**Small molecules annotated in cranberry juice**

A cranberry juice was analysed in a global foodomics survey of beverages. It was extracted with ethanol and run on reversed-phase liquid chromatography with positive-mode tandem mass spectrometry. Compounds were named by matching their fragment spectra to reference libraries.

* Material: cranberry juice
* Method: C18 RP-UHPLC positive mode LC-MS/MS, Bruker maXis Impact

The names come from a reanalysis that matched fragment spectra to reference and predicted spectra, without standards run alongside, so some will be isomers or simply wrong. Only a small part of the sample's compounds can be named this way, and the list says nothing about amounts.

Citric acid; Feruloylputrescine; Phenylalanine; Sinapic acid; Tetrahydroharman-3-carboxylic acid; Tryptophan.

Citric acid is one of the main organic acids in cranberry. Sinapic acid and feruloylputrescine are hydroxycinnamic acid derivatives of the kind found in many fruits. Tetrahydroharman-3-carboxylic acid has been reported in processed fruit juices.